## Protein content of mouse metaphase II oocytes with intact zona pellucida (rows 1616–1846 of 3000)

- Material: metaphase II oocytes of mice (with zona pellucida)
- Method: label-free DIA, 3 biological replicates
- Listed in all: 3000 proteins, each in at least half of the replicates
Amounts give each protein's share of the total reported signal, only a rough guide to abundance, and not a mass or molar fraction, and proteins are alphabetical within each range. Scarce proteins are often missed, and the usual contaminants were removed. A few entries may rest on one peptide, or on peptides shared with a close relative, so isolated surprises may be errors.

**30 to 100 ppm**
gene	protein_id	description
Abce1	P61222	ATP-binding cassette sub-family E member 1
Acaa1b	Q8VCH0	3-ketoacyl-CoA thiolase B, peroxisomal
Acat2	Q8CAY6	Acetyl-CoA acetyltransferase, cytosolic
Acp6	Q8BP40	Lysophosphatidic acid phosphatase type 6
Acsf2	Q8VCW8	Medium-chain acyl-CoA ligase ACSF2, mitochondrial
Add1	Q9QYC0	Alpha-adducin
Adrm1	Q9JKV1	Proteasomal ubiquitin receptor ADRM1
Ahcyl2	Q68FL4	Putative adenosylhomocysteinase 3
Aldh5a1	Q8BWF0	Succinate-semialdehyde dehydrogenase, mitochondrial
Amn1	B8JKV0	Protein AMN1 homolog
Ankfy1	Q810B6	Rabankyrin-5
Ap3s1	Q9DCR2	AP-3 complex subunit sigma-1
Arf4	P61750	ADP-ribosylation factor 4
Arpc5	Q9CPW4	Actin-related protein 2/3 complex subunit 5
Arrdc1	Q99KN1	Arrestin domain-containing protein 1
Atad3a	Q925I1	ATPase family AAA domain-containing protein 3A
Atp5mg	Q9CPQ8	ATP synthase F(0) complex subunit g, mitochondrial
Atp6v1g1	Q9CR51	V-type proton ATPase subunit G 1
Atrnl1	Q6A051	Attractin-like protein 1
Atxn2l	Q7TQH0	Ataxin-2-like protein
Aurka	P97477	Aurora kinase A
Bcap29	Q61334	B-cell receptor-associated protein 29
Blvra	Q9CY64	Biliverdin reductase A
Btaf1	E9QAE3	B-TFIID TATA-box binding protein associated factor 1
C2cd5	Q7TPS5	C2 domain-containing protein 5
Cab39l	Q9DB16	Calcium-binding protein 39-like
Calb1	P12658	Calbindin
Cast	P51125	Calpastatin
Ccdc66	Q6NS45	Coiled-coil domain-containing protein 66
Cd2bp2	Q9CWK3	CD2 antigen cytoplasmic tail-binding protein 2
Cds1	P98191	Phosphatidate cytidylyltransferase 1
Ciao2b	Q9D187	Cytosolic iron-sulfur assembly component 2B
Clu	Q06890	Clusterin
Cnbp	P53996	CCHC-type zinc finger nucleic acid binding protein
Cnot11	Q9CWN7	CCR4-NOT transcription complex subunit 11
Coa3	Q9D2R6	Cytochrome c oxidase assembly factor 3 homolog, mitochondrial
Commd2	Q8BXC6	COMM domain-containing protein 2
Copz1	P61924	Coatomer subunit zeta-1
Cpa4	Q6P8K8	Carboxypeptidase A4
Cpsf3	Q9QXK7	Cleavage and polyadenylation specificity factor subunit 3
Crkl	P47941	Crk-like protein
Csde1	Q91W50	Cold shock domain-containing protein E1
Csnk1e	Q9JMK2	Casein kinase I isoform epsilon
Csnk2b	P67871	Casein kinase II subunit beta
Cyth2	P63034	Cytohesin-2
Dcun1d5	Q9CXV9	DCN1-like protein 5
Ddrgk1	Q80WW9	DDRGK domain-containing protein 1
Denr	Q9CQJ6	Density-regulated protein
Derl1	Q99J56	Derlin-1
Dhrs13	Q5SS80	Dehydrogenase/reductase SDR family member 13
Dhx9	O70133	ATP-dependent RNA helicase A
Dnajb1	Q9QYJ3	DnaJ homolog subfamily B member 1
Dpcd	Q8BPA8	Protein DPCD
Dpm1	O70152	Dolichol-phosphate mannosyltransferase subunit 1
Dsn1	Q9CYC5	Kinetochore-associated protein DSN1 homolog
Echs1	Q8BH95	Enoyl-CoA hydratase, mitochondrial
Eef1e1	Q9D1M4	Eukaryotic translation elongation factor 1 epsilon-1
Eif1/Eif1b	P48024	Eukaryotic translation initiation factor 1
Eif3g	Q9Z1D1	Eukaryotic translation initiation factor 3 subunit G
Eps15l1	Q60902	Epidermal growth factor receptor substrate 15-like 1
Erlec1	Q8VEH8	Endoplasmic reticulum lectin 1
Erlin2	Q8BFZ9	Erlin-2
Fam98c	E9PYD1	Family with sequence similarity 98, member C
Fbxo38	Q8BMI0	F-box only protein 38
Fis1	Q9CQ92	Mitochondrial fission 1 protein
Flii	Q9JJ28	Protein flightless-1 homolog
Fpgs	P48760	Folylpolyglutamate synthase, mitochondrial
Galnt2	Q6PB93	Polypeptide N-acetylgalactosaminyltransferase 2
Gcat	O88986	2-amino-3-ketobutyrate coenzyme A ligase, mitochondrial
Gcc2	Q8CHG3	GRIP and coiled-coil domain-containing protein 2
Gcn1	E9PVA8	Stalled ribosome sensor GCN1
Glod4	Q9CPV4	Glyoxalase domain-containing protein 4
Gnai3	Q9DC51	Guanine nucleotide-binding protein G(i) subunit alpha-3
Gnas	Q6R0H7	Guanine nucleotide-binding protein G(s) subunit alpha isoforms XLas
Golga2	Q921M4	Golgin subfamily A member 2
Golm1	Q91XA2	Golgi membrane protein 1
Gpaa1	Q9WTK3	GPI-anchor transamidase component GPAA1
Gpx1	P11352	Glutathione peroxidase 1
Gtf2a1l	Q8R4I4	TFIIA-alpha and beta-like factor
Hal	P35492	Histidine ammonia-lyase
Hba	P01942	Hemoglobin subunit alpha
Hbb-b1/Hbb-b2/Hbb-y	P02088	Hemoglobin subunit beta-1
Hmgcs1	Q8JZK9	Hydroxymethylglutaryl-CoA synthase, cytoplasmic
Hmox2	O70252	Heme oxygenase 2
Hpcal1	P62748	Hippocalcin-like protein 1
Hpf1	Q8CFE2	Histone PARylation factor 1
Htra1	Q9R118	Serine protease HTRA1
Itgav	P43406	Integrin alpha-V
Itgb1	P09055	Integrin beta-1
Jpt1	P97825	Jupiter microtubule associated homolog 1
Kars1	Q99MN1	Lysine--tRNA ligase
Kdm1b	Q8CIG3	Lysine-specific histone demethylase 1B
Kif13b	A0A286YCV9	Kinesin family member 13B
Kif4	P33174	Chromosome-associated kinesin KIF4
Knstrn	Q9D9Z1	Small kinetochore-associated protein
Kpna4	O35343	Importin subunit alpha-3
Lhpp	Q9D7I5	Phospholysine phosphohistidine inorganic pyrophosphate phosphatase
Lnpk	Q7TQ95	Endoplasmic reticulum junction formation protein lunapark
Lrrfip2	Q91WK0	Leucine-rich repeat flightless-interacting protein 2
Lsm5	P62322	U6 snRNA-associated Sm-like protein LSm5
Lsm8	Q6ZWM4	U6 snRNA-associated Sm-like protein LSm8
Macf1	Q9QXZ0	Microtubule-actin cross-linking factor 1, isoforms 1/2/3/4
Magi1	Q6RHR9	Membrane-associated guanylate kinase, WW and PDZ domain-containing protein 1
Manf	Q9CXI5	Mesencephalic astrocyte-derived neurotrophic factor
Map2k1	P31938	Dual specificity mitogen-activated protein kinase kinase 1
Mapk10/Mapk9	Q61831	Mitogen-activated protein kinase 10
Matr3	Q8K310	Matrin-3
Mia2	Q91ZV0	Melanoma inhibitory activity protein 2
Mid1	O70583	E3 ubiquitin-protein ligase Midline-1
Mocs3	A2BDX3	Adenylyltransferase and sulfurtransferase MOCS3
Mtdh	Q80WJ7	Protein LYRIC
Mtr	A6H5Y3	Methionine synthase
Myh10	Q61879	Myosin-10
Naa10	Q9QY36	N-alpha-acetyltransferase 10
Naa38	Q9D2U5	N-alpha-acetyltransferase 38, NatC auxiliary subunit
Naca	P70670	Nascent polypeptide-associated complex subunit alpha, muscle-specific form
Nae1	Q8VBW6	NEDD8-activating enzyme E1 regulatory subunit
Nars1	Q8BP47	Asparagine--tRNA ligase, cytoplasmic
Ncstn	P57716	Nicastrin
Ndufa7	Q9Z1P6	NADH dehydrogenase [ubiquinone] 1 alpha subcomplex subunit 7
Ndufa9	Q9DC69	NADH dehydrogenase [ubiquinone] 1 alpha subcomplex subunit 9, mitochondrial
Ndufb4	Q9CQC7	NADH dehydrogenase [ubiquinone] 1 beta subcomplex subunit 4
Ndufc2	Q9CQ54	NADH dehydrogenase [ubiquinone] 1 subunit C2
Ndufs3	Q9DCT2	NADH dehydrogenase [ubiquinone] iron-sulfur protein 3, mitochondrial
Ndufs7	Q9DC70	NADH dehydrogenase [ubiquinone] iron-sulfur protein 7, mitochondrial
Necap1	Q9CR95	Adaptin ear-binding coat-associated protein 1
Nedd8	P29595	Ubiquitin-like protein NEDD8
Nf2	P46662	Merlin
Nfxl1	E9Q8I7	Nuclear transcription factor, X-box binding-like 1
Nif3l1	Q9EQ80	NIF3-like protein 1
Nup107	Q8BH74	Nuclear pore complex protein Nup107
Nup214	Q80U93	Nuclear pore complex protein Nup214
Odr4	Q4PJX1	Protein odr-4 homolog
Or52a5	E9PYY2	Olfactory receptor
Pdcd10	Q8VE70	Programmed cell death protein 10
Pdlim7	Q3TJD7	PDZ and LIM domain protein 7
Pdp1	Q3UV70	[Pyruvate dehydrogenase [acetyl-transferring]]-phosphatase 1, mitochondrial
Pdpr	Q7TSQ8	Pyruvate dehydrogenase phosphatase regulatory subunit, mitochondrial
Pex1	Q5BL07	Peroxisomal ATPase PEX1
Pex26	Q8BGI5	Peroxisome assembly protein 26
Pfdn5	Q9WU28	Prefoldin subunit 5
Pgm2	Q7TSV4	Phosphopentomutase
Pigt	Q8BXQ2	GPI-anchor transamidase component PIGT
Pik3c3	Q6PF93	Phosphatidylinositol 3-kinase catalytic subunit type 3
Pmm2	Q9Z2M7	Phosphomannomutase 2
Ppid	Q9CR16	Peptidyl-prolyl cis-trans isomerase D
Prdx6	O08709	Peroxiredoxin-6
Prodh	Q9WU79	Proline dehydrogenase 1, mitochondrial
Psmb2	Q9R1P3	Proteasome subunit beta type-2
Psmb3	Q9R1P1	Proteasome subunit beta type-3
Psmd4	O35226	26S proteasome non-ATPase regulatory subunit 4
Q91V76	Q91V76	Ester hydrolase C11orf54 homolog
Rab22a	P35285	Ras-related protein Rab-22A
Rab27a	Q9ERI2	Ras-related protein Rab-27A
Rab35	Q6PHN9	Ras-related protein Rab-35
Rab38	Q8QZZ8	Ras-related protein Rab-38
Rabif	Q91X96	Guanine nucleotide exchange factor MSS4
Rap1gds1	E9Q912	Rap1 GTPase-GDP dissociation stimulator 1
Rer1	Q9CQU3	Protein RER1
Rfc2	Q9WUK4	Replication factor C subunit 2
Rfk	Q8CFV9	Riboflavin kinase
Rictor	Q6QI06	Rapamycin-insensitive companion of mTOR
Rnh1	Q91VI7	Ribonuclease inhibitor
Romo1	P60603	Reactive oxygen species modulator 1
Rpe	Q8VEE0	Ribulose-phosphate 3-epimerase
Rpl37	Q9D823	Large ribosomal subunit protein eL37
Rps17	P63276	Small ribosomal subunit protein eS17
Rps29	P62274	Small ribosomal subunit protein uS14
Rpusd4	Q9CWX4	Pseudouridylate synthase RPUSD4, mitochondrial
Rrm1	P07742	Ribonucleoside-diphosphate reductase large subunit
Sap30	O88574	Histone deacetylase complex subunit SAP30
Saraf	Q8R3Q0	Store-operated calcium entry-associated regulatory factor
Satb1	Q60611	DNA-binding protein SATB1
Scamp1	Q8K021	Secretory carrier-associated membrane protein 1
Scamp3	O35609	Secretory carrier-associated membrane protein 3
Scarb1	Q61009	Scavenger receptor class B member 1
Sdf2	Q9DCT5	Stromal cell-derived factor 2
Sec11a	Q9R0P6	Signal peptidase complex catalytic subunit SEC11A
Sec16a	E9QAT4	Protein transport protein Sec16A
Sec62	Q8BU14	Translocation protein SEC62
Selenow	P63300	Selenoprotein W
Sf3a1	Q8K4Z5	Splicing factor 3A subunit 1
Sgpl1	Q8R0X7	Sphingosine-1-phosphate lyase 1
Sh3bp2	Q06649	SH3 domain-binding protein 2
Sh3glb1	Q9JK48	Endophilin-B1
Sirt2	Q8VDQ8	NAD-dependent protein deacetylase sirtuin-2
Slc39a6	Q8C145	Zinc transporter ZIP6
Slc4a1ap	E9PX68	Solute carrier family 4 (anion exchanger), member 1, adaptor protein
Smap2	Q7TN29	Stromal membrane-associated protein 2
Smim8	Q9CQQ0	Small integral membrane protein 8
Smpdl3b	P58242	Acid sphingomyelinase-like phosphodiesterase 3b
Snrpa1	P57784	U2 small nuclear ribonucleoprotein A'
Snrpd1	P62315	Small nuclear ribonucleoprotein Sm D1
Snrpd3	P62320	Small nuclear ribonucleoprotein Sm D3
Spcs3	Q6ZWQ7	Signal peptidase complex subunit 3
Srprb	P47758	Signal recognition particle receptor subunit beta
Ssr4	Q62186	Translocon-associated protein subunit delta
Stard13	Q923Q2	StAR-related lipid transfer protein 13
Stk38	Q91VJ4	Serine/threonine-protein kinase 38
Syf2	Q9D198	Pre-mRNA-splicing factor SYF2
Tet3	Q8BG87	Methylcytosine dioxygenase TET3
Tex264	E9Q137	Testis-expressed protein 264 homolog
Tfrc	Q62351	Transferrin receptor protein 1
Tial1	P70318	Nucleolysin TIAR
Timm17a	Q9Z0V8	Mitochondrial import inner membrane translocase subunit Tim17-A
Tm7sf3	Q9CRG1	Transmembrane 7 superfamily member 3
Tmco1	Q921L3	Calcium load-activated calcium channel
Tmem109	Q3UBX0	Voltage-gated monoatomic cation channel TMEM109
Tmem41b	Q8K1A5	Transmembrane protein 41B
Tnfaip8	Q921Z5	Tumor necrosis factor alpha-induced protein 8
Tpm4	Q6IRU2	Tropomyosin alpha-4 chain
Trappc6b	Q9D289	Trafficking protein particle complex subunit 6B
Trappc8	A0A286YCX6	Trafficking protein particle complex 8
Tsn	Q62348	Translin
Txndc2	Q6P902	Thioredoxin domain-containing protein 2
Ubac2	Q8R1K1	Ubiquitin-associated domain-containing protein 2
Ubap2	Q91VX2	Ubiquitin-associated protein 2
Ube2d2	P62838	Ubiquitin-conjugating enzyme E2 D2
Ubl5	Q9EPV8	Ubiquitin-like protein 5
Ufl1	Q8CCJ3	E3 UFM1-protein ligase 1
Ugp2	Q91ZJ5	UTP--glucose-1-phosphate uridylyltransferase
Vps4b	P46467	Vacuolar protein sorting-associated protein 4B
Wdr48	Q8BH57	WD repeat-containing protein 48
Wnk1	P83741	Serine/threonine-protein kinase WNK1
Wwc2	Q6NXJ0	Protein WWC2
Xrcc4	Q924T3	DNA repair protein XRCC4
Xrcc6	P23475	X-ray repair cross-complementing protein 6
Yap1	P46938	Transcriptional coactivator YAP1
Zar1l	C3VD30	Protein ZAR1-like
Zfand5	O88878	AN1-type zinc finger protein 5
Znf655	Q9CZP3	Zinc finger protein 655